Streptococcus pneumoniae Guanylate kinase (gmk) [Q97PA3]

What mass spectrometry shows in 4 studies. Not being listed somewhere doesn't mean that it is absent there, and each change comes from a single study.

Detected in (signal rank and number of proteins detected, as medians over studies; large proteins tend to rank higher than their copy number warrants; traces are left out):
cultured cells; #410 of 1100 (4 studies, 330 to 740)

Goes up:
RPMI with glucose vs serum — cultures of Streptococcus pneumoniae strain 4496 — 1.5-fold (n=6)
RPMI with glucose vs serum — cultures of Streptococcus pneumoniae strain 4559 — 2.3-fold (n=6)
RPMI with galactose vs serum — cultures of Streptococcus pneumoniae strain 4559 — 2.3-fold (n=6)
RPMI with glucose vs serum — cultures of Streptococcus pneumoniae strain 947 — 2.4-fold (n=6)
RPMI with galactose vs serum — cultures of Streptococcus pneumoniae strain 947 — 2.6-fold (n=6)